# Caenorhabditis elegans Transmembrane and coiled-coil domains protein 2 (C15H9.4)

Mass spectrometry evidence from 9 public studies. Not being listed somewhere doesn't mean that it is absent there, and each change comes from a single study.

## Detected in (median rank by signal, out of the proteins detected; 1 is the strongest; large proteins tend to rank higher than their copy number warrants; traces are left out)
• intestine  rank 1500 of 2100 (1 study)
• young adult  rank 3100 of 5200 (2 studies, 2700 to 3400)
• whole animal  rank 3500 of 5500 (2 studies, 2900 to 4000)
• whole body  rank 3500 of 5100 (3 studies, 2900 to 3600)

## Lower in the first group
• UV-B (60 mJ/cm2, 6 h) vs mock treatment [whole L1 larvae of Caenorhabditis elegans lin-52(n771) mutants]: 1.5× (n=5)

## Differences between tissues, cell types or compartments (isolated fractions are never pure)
• gonad vs intestine, single-worm tissue [Caenorhabditis elegans]: quantified only in intestine, 1 worm (n=6)
• gonad vs intestine, tissue pooled from five worms [Caenorhabditis elegans]: quantified only in intestine, 5 worms (n=4)
• gonad vs intestine [Caenorhabditis elegans]: quantified only in intestine (n=3)